Title: TTC38 – Tetratricopeptide repeat protein 38, Equus caballus

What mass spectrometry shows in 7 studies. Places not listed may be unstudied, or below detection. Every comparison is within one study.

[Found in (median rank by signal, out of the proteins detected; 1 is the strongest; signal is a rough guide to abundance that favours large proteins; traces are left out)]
- right atrium | #340 of 3900 (2 studies, 120 to 560)
- left ventricle | #330 of 3600 (2 studies, 120 to 540)
- left atrium | #360 of 3100 (3 studies, 130 to 610)
- right ventricle | #530 of 4600 (1 study)
- endometrium | #600 of 2000 (1 study)
- articular cartilage | #830 of 3000 (1 study)
- common digital extensor tendon | #1200 of 3800 (1 study)
- deep digital flexor tendon | #1300 of 3900 (1 study)
- superficial digital flexor tendon | #1400 of 4600 (1 study)
- myofibroblasts | #1200 of 3200 (1 study)